Title: EBNA1BP2, EBNA1 binding protein 2 in Sus scrofa [A0A480XE79]

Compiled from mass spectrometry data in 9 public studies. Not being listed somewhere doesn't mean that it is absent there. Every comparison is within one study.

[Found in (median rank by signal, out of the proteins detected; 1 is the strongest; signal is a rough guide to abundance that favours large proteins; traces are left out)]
pancreatic ductal organoids: #1700 of 8300 (1 study)
IPEC-J2 cells: #1100 of 2000 (1 study)
IPEC-J2 cells (Sus scrofa with Salmonella enterica): #1100 of 2100 (1 study)
anterior pituitary cells: #2800 of 6400 (1 study)
endometrium: #2900 of 5100 (1 study)
liver: #3200 of 5600 (1 study)
granulosa cells: #2900 of 4300 (1 study)
pancreas: #4000 of 6500 (2 studies, 4000 to 4100)

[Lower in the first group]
240 days vs 60 days of age — backfat of Ningxiang barrow pigs — 1.4x (n=3)